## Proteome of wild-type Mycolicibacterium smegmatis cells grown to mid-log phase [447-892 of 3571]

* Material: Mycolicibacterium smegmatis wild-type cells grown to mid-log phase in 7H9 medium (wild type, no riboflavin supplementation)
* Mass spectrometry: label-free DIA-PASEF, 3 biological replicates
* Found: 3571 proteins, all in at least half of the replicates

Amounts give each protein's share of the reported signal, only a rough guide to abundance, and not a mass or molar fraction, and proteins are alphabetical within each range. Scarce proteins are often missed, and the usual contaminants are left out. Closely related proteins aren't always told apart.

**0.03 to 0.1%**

| gene | protein |
| --- | --- |
| aceA | isocitrate lyase |
| add | adenosine deaminase |
| argD | Acetylornithine aminotransferase |
| argF | Ornithine carbamoyltransferase |
| aroC | Chorismate synthase |
| aspS | Aspartate--tRNA(Asp/Asn) ligase |
| atpF | ATP synthase subunit b |
| carA | carbamoyl-phosphate synthase, small subunit |
| clpX | ATP-dependent Clp protease ATP-binding subunit ClpX |
| cobA | uroporphyrin-III C-methyltransferase |
| cydB | cytochrome D ubiquinol oxidase, subunit II |
| cynS | cyanate hydratase |
| cynT | Carbonic anhydrase |
| dapA | dihydrodipicolinate synthase |
| dhaK | dihydroxyacetone kinase, DhaK subunit |
| dnaJ | chaperone protein DnaJ |
| dop | Pup deamidase/depupylase |
| dprE1 | Decaprenylphosphoryl-beta-D-ribose oxidase |
| eccA1 | ESX-1 secretion system protein EccA1 |
| era | GTPase Era |
| fbaA | fructose-bisphosphate aldolase, class II |
| fmt | Methionyl-tRNA formyltransferase |
| ftsE | cell division ATP-binding protein FtsE |
| gabD2 | Putative succinate-semialdehyde dehydrogenase [NADP(+)] |
| gabT | 4-aminobutyrate transaminase |
| galU | UTP-glucose-1-phosphate uridylyltransferase |
| gdh | NAD-specific glutamate dehydrogenase |
| glfT2 | Galactofuranosyltransferase GlfT2 |
| glgE | Alpha-1,4-glucan:maltose-1-phosphate maltosyltransferase |
| glgX | glycogen debranching enzyme GlgX |
| hemB | delta-aminolevulinic acid dehydratase |
| hisC | Histidinol-phosphate aminotransferase |
| hisD | histidinol dehydrogenase |
| hisF | Imidazole glycerol phosphate synthase subunit HisF |
| hisS | histidyl-tRNA synthetase |
| hpt | hypoxanthine phosphoribosyltransferase |
| hrpA | ATP-dependent helicase HrpA |
| ilvH | Acetolactate synthase small subunit |
| infA | Translation initiation factor IF-1 |
| ino1 | Inositol-3-phosphate synthase |
| ispG | 4-hydroxy-3-methylbut-2-en-1-yl diphosphate synthase |
| lepA | GTP-binding protein LepA |
| ligA | DNA ligase A |
| lysA | Diaminopimelate decarboxylase |
| malQ | 4-alpha-glucanotransferase |
| menB | 1,4-dihydroxy-2-naphthoyl-CoA synthase |
| metH | methionine synthase |
| mmpl4a | Mmp14a protein |
| mmpL4b | putative transport protein |
| mprA | Response regulator MprA |
| MSMEG_0007 | DUF3566 domain-containing protein |
| MSMEG_0033 | protein phosphatase 2C |
| MSMEG_0067 | CobQ/CobB/MinD/ParA nucleotide binding domain-containing protein |
| MSMEG_0108 | acyl-CoA dehydrogenase |
| MSMEG_0139 | mce-family protein mce1f |
| MSMEG_0220 | Monoacylglycerol lipase |
| MSMEG_0233 | lipoprotein Lpps |
| MSMEG_0386 | NAD dependent epimerase/dehydratase family protein |
| MSMEG_0426 | transcriptional regulator, GntR family protein |
| MSMEG_0438 | Periplasmic binding protein |
| MSMEG_0539 | transcriptional regulator, Crp/Fnr family protein |
| MSMEG_0605 | Alpha/beta hydrolase |
| MSMEG_0633 | PAP2 superfamily protein |
| MSMEG_0682 | Mycothiol-dependent maleylpyruvate isomerase metal-binding domain-containing protein |
| MSMEG_0806 | Hydrolase |
| MSMEG_0847 | NADH-ubiquinone/plastoquinone oxidoreductase chain 4l family protein |
| MSMEG_0889 | succinic semialdehyde dehydrogenase |
| MSMEG_0899 | prolyl oligopeptidase family protein |
| MSMEG_0909 | acyl-ACP thioesterase superfamily protein |
| MSMEG_0912 | 3-hydroxybutyryl-CoA dehydrogenase |
| MSMEG_0930 | serine 3-dehydrogenase |
| MSMEG_0975 | CobQ/CobB/MinD/ParA nucleotide binding domain-containing protein |
| MSMEG_0976 | Uncharacterized protein |
| MSMEG_1011 | short chain dehydrogenase |
| MSMEG_1029 | probable transcriptional regulatory protein |
| MSMEG_1039 | Periplasmic binding protein |
| MSMEG_1049 | methyltransferase, UbiE/COQ5 family protein |
| MSMEG_1053 | Pyrrolo-quinoline quinone repeat domain-containing protein |
| MSMEG_1055 | hexapeptide transferase family protein |
| MSMEG_1265 | Uncharacterized protein |
| MSMEG_1293 | xanthine/uracil permeases family protein |
| MSMEG_1296 | Uricase |
| MSMEG_1336 | flavohemoprotein, putative |
| MSMEG_1342 | UPF0336 protein MSMEG_1342 |
| MSMEG_1353 | ABC1 family protein |
| MSMEG_1416 | Pyridine nucleotide-disulphide oxidoreductase |
| MSMEG_1475 | Luciferase-like domain-containing protein |
| MSMEG_1513 | Luciferase-like domain-containing protein |
| MSMEG_1528 | Cutinase |
| MSMEG_1544 | PduO protein |
| MSMEG_1567 | Alpha/beta hydrolase family protein |
| MSMEG_1764 | L-lysine-epsilon aminotransferase |
| MSMEG_1834 | phosphomannomutase/phosphoglucomutase |
| MSMEG_1886 | Fatty acid desaturase |
| MSMEG_1934 | ATP-binding protein |
| MSMEG_1951 | conserved domain protein |
| MSMEG_1957 | Hydrolase |
| MSMEG_1977 | alcohol dehydrogenase |
| MSMEG_2033 | oxidoreductase, zinc-binding dehydrogenase family protein |
| MSMEG_2083 | inositol monophosphatase |
| MSMEG_2117 | beta-glucoside-specific EII permease |
| MSMEG_2171 | L-carnitine dehydratase/bile acid-inducible protein F |
| MSMEG_2225 | transcriptional regulator, TetR family protein |
| MSMEG_2261 | DUF1641 domain-containing protein |
| MSMEG_2280 | pyruvate dehydrogenase |
| MSMEG_2371 | Low molecular weight protein antigen 6 |
| MSMEG_2394 | putative cystathionine gamma-synthase |
| MSMEG_2407 | Aldo-keto reductase MSMEG_2407/MSMEI_2346 |
| MSMEG_2416 | Cell division initiation protein |
| MSMEG_2611 | pyridine nucleotide-disulphide oxidoreductase family protein |
| MSMEG_2760 | polyphosphate glucokinase |
| MSMEG_2762 | inositol-1-monophosphatase |
| MSMEG_2788 | ATP/GTP-binding integral membrane protein |
| MSMEG_2820 | Uncharacterized protein |
| MSMEG_2839 | transcriptional accessory protein |
| MSMEG_2940 | Probable transcriptional regulatory protein MSMEG_2940/MSMEI_2866 |
| MSMEG_2974 | peptidyl-prolyl cis-trans isomerase, cyclophilin-type |
| MSMEG_2979 | ABC transporter ATP-binding protein |
| MSMEG_3072 | riboflavin biosynthesis protein ribAB |
| MSMEG_3148 | DUF58 domain-containing protein |
| MSMEG_3204 | Nitroreductase |
| MSMEG_3237 | ATP-binding protein |
| MSMEG_3246 | response regulator |
| MSMEG_3249 | branched-chain amino acid ABC transporter, permease protein |
| MSMEG_3250 | ABC transporter, ATP-binding protein |
| MSMEG_3251 | branched-chain amino acid ABC transporter ATP-binding protein |
| MSMEG_3253 | SalK |
| MSMEG_3278 | DUF385 domain-containing protein |
| MSMEG_3281 | spermidine/putrescine ABC transporter ATP-binding subunit |
| MSMEG_3328 | Uncharacterized protein |
| MSMEG_3422 | D-isomer specific 2-hydroxyacid dehydrogenase, NAD-binding |
| MSMEG_3434 | peptidyl-prolyl cis-trans isomerase, fkbp-type domain protein |
| MSMEG_3437 | putative esterase family protein |
| MSMEG_3532 | serine/threonine dehydratase family protein |
| MSMEG_3558 | carboxymethylenebutenolidase |
| MSMEG_3641 | VWFA domain-containing protein |
| MSMEG_3655 | ABC transporter, permease/ATP-binding protein |
| MSMEG_3662 | mannose-binding lectin |
| MSMEG_3663 | oxidoreductase |
| MSMEG_3718 | DUF1232 domain-containing protein |
| MSMEG_3726 | alcohol dehydrogenase |
| MSMEG_3738 | GTP-binding protein EngA |
| MSMEG_3754 | TPR-repeat-containing protein |
| MSMEG_3795 | Recombinase RecA |
| MSMEG_3839 | DNA polymerase I |
| MSMEG_3880 | nitrilase/cyanide hydratase and apolipoprotein N-acyltransferase |
| MSMEG_3881 | proline dipeptidase |
| MSMEG_3934 | phosphoenolpyruvate synthase |
| MSMEG_3942 | Adenylate kinase |
| MSMEG_3955 | Homotrimeric NAD(P)H:flavin mononucleotide oxidoreductase |
| MSMEG_4192 | DUF3090 domain-containing protein |
| MSMEG_4200 | peptidase M20 |
| MSMEG_4338 | possible transcriptional regulatory protein |
| MSMEG_4362 | universal stress protein family protein |
| MSMEG_4382 | dehydrogenase/reductase SDR family protein member 10 |
| MSMEG_4474 | acyl-CoA oxidase |
| MSMEG_4495 | CBS domain protein |
| MSMEG_4497 | PhoH family protein |
| MSMEG_4525 | putative oxygen-independent coproporphyrinogen III oxidase |
| MSMEG_4535 | Trehalase |
| MSMEG_4558 | PemK-like protein |
| MSMEG_4569 | DUF403 domain-containing protein |
| MSMEG_4570 | Circularly permuted ATPgrasp domain-containing protein |
| MSMEG_4668 | oxidoreductase alpha (molybdopterin) subunit |
| MSMEG_4681 | DUF1542 domain-containing protein |
| MSMEG_4682 | Na+/H+ antiporter |
| MSMEG_4755 | peptidase M20 |
| MSMEG_4976 | isochorismatase hydrolase |
| MSMEG_5017 | Lipoprotein |
| MSMEG_5048 | EcsC protein family protein |
| MSMEG_5061 | Bacterial extracellular solute-binding protein |
| MSMEG_5062 | General stress protein 17M-like domain-containing protein |
| MSMEG_5065 | Mg/Co/Ni transporter MgtE |
| MSMEG_5068 | Mrp protein |
| MSMEG_5086 | very-long-chain acyl-CoA synthetase |
| MSMEG_5155 | nitroreductase |
| MSMEG_5211 | aminotransferase class-III |
| MSMEG_5225 | Lipid droplet-associated protein |
| MSMEG_5250 | CalR9 protein |
| MSMEG_5277 | probable enoyl-CoA hydratase |
| MSMEG_5283 | hydrolase, CocE/NonD family protein |
| MSMEG_5302 | aerobic C4-dicarboxylate transport protein |
| MSMEG_5375 | GntR-family protein transcriptional regulator |
| MSMEG_5404 | propionate--CoA ligase |
| MSMEG_5427 | ribose-phosphate pyrophosphokinase |
| MSMEG_5512 | magnesium chelatase |
| MSMEG_5513 | serine/threonine-protein kinase PknE |
| MSMEG_5554 | antar domain protein |
| MSMEG_5576 | D-mannonate oxidoreductase |
| MSMEG_5634 | Toxin |
| MSMEG_5639 | enoyl-CoA hydratase |
| MSMEG_5658 | epoxide hydrolase |
| MSMEG_5690 | Cyclase/dehydrase |
| MSMEG_5702 | molybdenum cofactor synthesis domain protein |
| MSMEG_5717 | pyridoxamine 5'-phosphate oxidase family protein |
| MSMEG_5720 | putative 3-hydroxyacyl-CoA dehydrogenase |
| MSMEG_5736 | cyclase/dehydrase |
| MSMEG_5828 | aspartyl aminopeptidase |
| MSMEG_5830 | 29 kda antigen Cfp29 |
| MSMEG_5837 | glutathione peroxidase family protein |
| MSMEG_5884 | 3-hydroxyisobutyrate dehydrogenase family protein |
| MSMEG_5903 | oxidoreductase, short chain dehydrogenase/reductase family protein |
| MSMEG_6073 | Uncharacterized tRNA/rRNA methyltransferase MSMEG_6073/MSMEI_5913 |
| MSMEG_6137 | non-ribosomal peptide synthetase |
| MSMEG_6142 | UDP-glucose 4-epimerase |
| MSMEG_6182 | Transmembrane protein |
| MSMEG_6227 | transcriptional regulator, PadR family protein |
| MSMEG_6257 | asparate kinase, monofunctional class |
| MSMEG_6285 | DNA polymerase III gamma/tau subunit |
| MSMEG_6318 | putative diol dehydratase reactivation protein |
| MSMEG_6361 | transcriptional regulator, MarR family protein |
| MSMEG_6408 | acyltransferase family protein |
| MSMEG_6410 | Putative Rieske 2Fe-2S iron-sulfur protein MSMEG_6410/MSMEI_6242 |
| MSMEG_6414 | Septum formation-related domain-containing protein |
| MSMEG_6511 | acyl-CoA dehydrogenase domain protein |
| MSMEG_6512 | acyl-CoA dehydrogenase domain protein |
| MSMEG_6518 | Uncharacterized protein MSMEG_6518/MSMEI_6344 |
| MSMEG_6520 | orotate phosphoribosyltransferase |
| MSMEG_6535 | translation elongation factor EF-G |
| MSMEG_6565 | N-acetyltransferase domain-containing protein |
| MSMEG_6595 | secreted protein |
| MSMEG_6678 | Uncharacterized protein |
| MSMEG_6740 | 1-aminocyclopropane-1-carboxylate deaminase |
| MSMEG_6757 | glycerol operon regulatory protein |
| MSMEG_6772 | homoserine O-acetyltransferase |
| MSMEG_6804 | sugar ABC transporter substrate-binding protein |
| MSMEG_6929 | integral membrane protein MviN, putative |
| MSMEG_6942 | membrane protein OxaA |
| mutA | methylmalonyl-CoA mutase, small subunit |
| nadA | quinolinate synthetase complex, A subunit |
| ndk | Nucleoside diphosphate kinase |
| opcA | OpcA protein |
| otsA | Trehalose-6-phosphate synthase |
| pckG | Phosphoenolpyruvate carboxykinase [GTP] |
| pgm | phosphoglucomutase, alpha-D-glucose phosphate-specific |
| pheS | phenylalanyl-tRNA synthetase, alpha subunit |
| pntB | NAD(P) transhydrogenase, beta subunit |
| ppa | inorganic pyrophosphatase |
| ppm1 | Polyprenol monophosphomannose synthase |
| proA | Gamma-glutamyl phosphate reductase |
| purA | Adenylosuccinate synthetase |
| purT | Formate-dependent phosphoribosylglycinamide formyltransferase |
| purT | phosphoribosylglycinamide formyltransferase 2 |
| pyc | pyruvate carboxylase |
| rmlB | dTDP-glucose 4,6-dehydratase |
| rnj | Ribonuclease J |
| rocD | ornithine--oxo-acid transaminase |
| rplL | ribosomal protein L7/L12 |
| rpmC | Large ribosomal subunit protein uL29 |
| rpmI | Large ribosomal subunit protein bL35 |
| rpsF | Small ribosomal subunit protein bS6 |
| rpsR1 | Small ribosomal subunit protein bS18A |
| secA2 | Protein translocase subunit SecA 2 |
| serB | phosphoserine phosphatase |
| sthA | soluble pyridine nucleotide transhydrogenase |
| sufB | FeS assembly protein SufB |
| sufC | FeS assembly ATPase SufC |
| sufD | FeS assembly protein SufD |
| thiG | Thiazole synthase |
| thrC | Threonine synthase |
| translocase |  |
| trpA | tryptophan synthase, alpha subunit |
| trpB | tryptophan synthase, beta subunit |
| trpC | Indole-3-glycerol phosphate synthase |
| tylF | Macrocin-O-methyltransferase |
| tyrS | tyrosyl-tRNA synthetase |
| upp | uracil phosphoribosyltransferase |
| uvrB | excinuclease ABC, B subunit |
| ychF | GTP-binding protein YchF |

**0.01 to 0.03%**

| gene | description |
| --- | --- |
| adk | Adenylate kinase |
| arcA | arginine deiminase |
| argC | N-acetyl-gamma-glutamyl-phosphate reductase |
| argH | Argininosuccinate lyase |
| asnB | asparagine synthase (glutamine-hydrolyzing) |
| cinA | CinA-like protein |
| dxs | 1-deoxy-D-xylulose-5-phosphate synthase |
| edd | phosphogluconate dehydratase |
| ehuB | ectoine/hydroxyectoine ABC transporter solute-binding protein |
| eutC | ethanolamine ammonia-lyase, light chain |
| fadE5 | Broad-specificity linear acyl-CoA dehydrogenase FadE5 |
| glgC | Glucose-1-phosphate adenylyltransferase |
| gpsA | NAD-dependent glycerol-3-phosphate dehydrogenase |
| hemC | porphobilinogen deaminase |
| hemE | Uroporphyrinogen decarboxylase |
| hisB | Imidazoleglycerol-phosphate dehydratase |
| hisG | ATP phosphoribosyltransferase |
| hisH | imidazole glycerol phosphate synthase, glutamine amidotransferase subunit |
| hypB | hydrogenase accessory protein HypB |
| hypD | hydrogenase expression/formation protein HypD |
| ispD | 2-C-methyl-D-erythritol 4-phosphate cytidylyltransferase |
| lerK | L-erythrulose 1-kinase |
| leuD | 3-isopropylmalate dehydratase, small subunit |
| mak | Maltokinase |
| manA | mannose-6-phosphate isomerase, class I |
| map | methionine aminopeptidase, type I |
| menD | 2-succinyl-5-enolpyruvyl-6-hydroxy-3-cyclohexene-1-carboxylate synthase |
| mfd | transcription-repair coupling factor |
| mftC | Mycofactocin maturase MftC |
| mmpL3 | Trehalose monomycolate exporter MmpL3 |
| mshC | L-cysteine:1D-myo-inositol 2-amino-2-deoxy-alpha-D-glucopyranoside ligase |
| MSMEG_0071 | ESX-1 secretion-associated protein EspK |
| MSMEG_0224 | O-methyltransferase MdmC |
| MSMEG_0239 | O-acetylhomoserine/O-acetylserine sulfhydrylase |
| MSMEG_0387 | Rmt2 protein |
| MSMEG_0408 | type I modular polyketide synthase |
| MSMEG_0464 | phosphomethylpyrimidine kinase |
| MSMEG_0538 | regulatory protein, MarR |
| MSMEG_0594 | iron-sulfur cluster binding protein |
| MSMEG_0692 | Molecular chaperone |
| MSMEG_0703 | Mycothiol-dependent maleylpyruvate isomerase metal-binding domain-containing protein |
| MSMEG_0741 | Luciferase-like domain-containing protein |
| MSMEG_0768 | Rhodanese domain-containing protein |
| MSMEG_0814 | membrane protein |
| MSMEG_0858 | cell division control protein Cdc48 |
| MSMEG_0923 | DUF2993 domain-containing protein |
| MSMEG_0940 | Transmembrane protein |
| MSMEG_0944 | DNA binding domain, excisionase family protein |
| MSMEG_0949 | HAD-superfamily protein subfamily protein IB hydrolase, TIGR01490 |
| MSMEG_0983 | two-component system response regulator |
| MSMEG_1108 | hydrolase, alpha/beta fold family protein |
| MSMEG_1125 | regulatory protein, ArsR |
| MSMEG_1244 | Uncharacterized protein |
| MSMEG_1260 | Uncharacterized protein |
| MSMEG_1331 | enoyl-CoA hydratase |
| MSMEG_1515 | two-component sensor histidine kinase |
| MSMEG_1516 | thioredoxin reductase |
| MSMEG_1624 | universal stress protein family protein |
| MSMEG_1671 | succinate dehydrogenase hydrophobic membrane anchor protein SdhD |
| MSMEG_1679 | Peptidase M20 domain-containing protein 2 |
| MSMEG_1736 | glycerol-3-phosphate dehydrogenase 2 |
| MSMEG_1803 | RsbW protein |
| MSMEG_1937 | molybdopterin biosynthesis protein MoeB |
| MSMEG_2019 | short-chain dehydrogenase/reductase SDR |
| MSMEG_2090 | putative cell division protein FtsX |
| MSMEG_2201 | ZbpA protein |
| MSMEG_2417 | Metal-binding protein, possibly nucleic-acid binding protein |
| MSMEG_2453 | transcriptional regulator, GntR family protein |
| MSMEG_2468 | L-carnitine dehydratase/bile acid-inducible protein F |
| MSMEG_2593 | gnat-family protein acetyltransferase |
| MSMEG_2597 | aldehyde dehydrogenase |
| MSMEG_2648 | Sfp-type phosphopantetheinyl transferase |
| MSMEG_2667 | HpcH/HpaI aldolase/citrate lyase family protein, putative |
| MSMEG_2766 | DUF3710 domain-containing protein |
| MSMEG_2962 | protein-export membrane protein SecF |
| MSMEG_2999 | conserved protein |
| MSMEG_3016 | Transglutaminase-like domain-containing protein |
| MSMEG_3042 | PyrR bifunctional protein |
| MSMEG_3044 | dihydroorotase |
| MSMEG_3080 | Putative gluconeogenesis factor |
| MSMEG_3149 | VWFA domain-containing protein |
| MSMEG_3159 | methylmalonyl-CoA mutase large subunit |
| MSMEG_3178 | DNA polymerase III alpha subunit |
| MSMEG_3209 | bifunctional HisA/TrpF protein |
| MSMEG_3226 | glutamate synthase, NADH/nadph, small subunit |
| MSMEG_3254 | RDD family protein, putative |
| MSMEG_3287 | hydrolase, alpha/beta fold family protein |
| MSMEG_3380 | pyridoxamine 5'-phosphate oxidase-related, FMN-binding |
| MSMEG_3457 | DoxD family protein/pyridine nucleotide-disulfide oxidoreductase |
| MSMEG_3574 | TPR domain protein |
| MSMEG_3605 | sorbitol dehydrogenase |
| MSMEG_3618 | alanine and proline-rich secreted protein apa |
| MSMEG_3637 | CBS domain protein |
| MSMEG_3644 | transcriptional regulator, MerR family protein |
| MSMEG_3767 | acyl-CoA synthase |
| MSMEG_3863 | pyridoxamine 5'-phosphate oxidase family protein |
| MSMEG_3906 | tRNA (adenine-N(1)-)-methyltransferase |
| MSMEG_3940 | universal stress protein family protein |
| MSMEG_3948 | acyltransferase, ws/dgat/mgat subfamily protein |
| MSMEG_4252 | Polyketide cyclase / dehydrase and lipid transport |
| MSMEG_4254 | AMP-binding enzyme |
| MSMEG_4270 | adenosine kinase |
| MSMEG_4463 | CalR5 protein |
| MSMEG_4484 | putative conserved transmembrane protein |
| MSMEG_4537 | major membrane protein I |
| MSMEG_4563 | puromycin N-acetyltransferase |
| MSMEG_4567 | Transglutaminase-like domain-containing protein |
| MSMEG_4632 | saccharopine dehydrogenase |
| MSMEG_4633 | peptidase S9, prolyl oligopeptidase |
| MSMEG_4688 | Uncharacterized protein |
| MSMEG_4698 | Thioesterase |
| MSMEG_4703 | glycerol-3-phosphate acyltransferase |
| MSMEG_4704 | acyltransferase family protein |
| MSMEG_4948 | Sua5/YciO/YrdC/YwlC family protein |
| MSMEG_4989 | sensor histidine kinase |
| MSMEG_5005 | LprC protein |
| MSMEG_5013 | DUF2510 domain-containing protein |
| MSMEG_5064 | malyl-CoA lyase |
| MSMEG_5073 | Putative O-methyltransferase MSMEG_5073/MSMEI_4947 |
| MSMEG_5100 | pyruvate ferredoxin/flavodoxin oxidoreductase family protein |
| MSMEG_5114 | acyl-CoA synthase |
| MSMEG_5164 | zinc-binding alcohol dehydrogenase family protein |
| MSMEG_5454 | choloylglycine hydrolase, putative |
| MSMEG_5485 | molybdopterin biosynthesis protein |
| MSMEG_5650 | AMP-dependent synthetase and ligase |
| MSMEG_5664 | binding protein |
| MSMEG_5681 | probable ferredoxin/ferredoxin--NADP reductase |
| MSMEG_5696 | 'Cold-shock' DNA-binding domain protein |
| MSMEG_5706 | DNA or RNA helicase of superfamily protein II |
| MSMEG_5726 | Uncharacterized protein |
| MSMEG_5732 | monooxygenase |
| MSMEG_5734 | alpha-methylacyl-CoA racemase |
| MSMEG_5771 | Uncharacterized protein |
| MSMEG_5784 | transcriptional regulatory protein |
| MSMEG_5839 | protease 2 |
| MSMEG_5935 | ATP-dependent DNA helicase |
| MSMEG_5940 | 2-keto-4-pentenoate hydratase |
| MSMEG_5961 | glycosyl transferase, group 2 family protein, putative |
| MSMEG_5967 | glucose-methanol-choline oxidoreductase |
| MSMEG_6046 | cation ABC transporter, ATP-binding protein, putative |
| MSMEG_6173 | morphological differentiation-associated protein |
| MSMEG_6197 | diaminopimelate decarboxylase |
| MSMEG_6202 | secreted protein |
| MSMEG_6273 | integral membrane protein |
| MSMEG_6277 | cobyric acid synthase |
| MSMEG_6283 | FAD binding domain protein |
| MSMEG_6317 | lipolytic enzyme, G-D-S-L |
| MSMEG_6387 | probable arabinosyltransferase A |
| MSMEG_6388 | probable arabinosyltransferase B |
| MSMEG_6389 | probable arabinosyltransferase A |
| MSMEG_6394 | Carboxylesterase Culp6 homolog |
| MSMEG_6567 | iron-dependent peroxidase |
| MSMEG_6628 | transcriptional regulator, TetR family protein |
| MSMEG_6822 | beta-lactamase |
| MSMEG_6939 | Soj family protein |
| msrA | methionine-S-sulfoxide reductase |
| murA | UDP-N-acetylglucosamine 1-carboxyvinyltransferase |
| murG | UDP-N-acetylglucosamine--N-acetylmuramyl-(pentapeptide) pyrophosphoryl-undecaprenol N-acetylglucosamine transferase |
| nadB | L-aspartate oxidase |
| nadC | nicotinate-nucleotide pyrophosphorylase |
| panC | Pantothenate synthetase |
| pdxS | Pyridoxal 5'-phosphate synthase subunit PdxS |
| pgl | 6-phosphogluconolactonase |
| pknG | Serine/threonine-protein kinase PknG |
| prfB | Peptide chain release factor 2 |
| purC | Phosphoribosylaminoimidazole-succinocarboxamide synthase |
| purE | phosphoribosylaminoimidazole carboxylase, catalytic subunit |
| purM | phosphoribosylformylglycinamidine cyclo-ligase |
| pyrH | Uridylate kinase |
| recA | Protein RecA |
| rluB | ribosomal large subunit pseudouridine synthase B |
| rph | Ribonuclease PH |
| sdhC | succinate dehydrogenase, cytochrome b556 subunit |
| soj | SpoOJ regulator protein |
| sun | ribosomal RNA small subunit methyltransferase B |
| thiC | thiamine biosynthesis protein ThiC |
| trpE | Anthranilate synthase component 1 |